**GRHPR – Glyoxylate and hydroxypyruvate reductase in Chlorocebus sabaeus [A0A0D9REF5]**

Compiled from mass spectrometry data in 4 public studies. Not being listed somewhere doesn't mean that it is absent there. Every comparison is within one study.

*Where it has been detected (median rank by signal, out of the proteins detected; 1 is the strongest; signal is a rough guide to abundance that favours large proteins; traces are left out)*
- Vero E6 cells (Chlorocebus sabaeus with Severe acute respiratory syndrome coronavirus 2) | no. 1900 of 4400 (3 studies, 1700 to 3200)
- COS-7 cells | no. 2800 of 7900 (1 study)
- Vero E6 cells | no. 2400 of 5100 (2 studies, 1600 to 3100)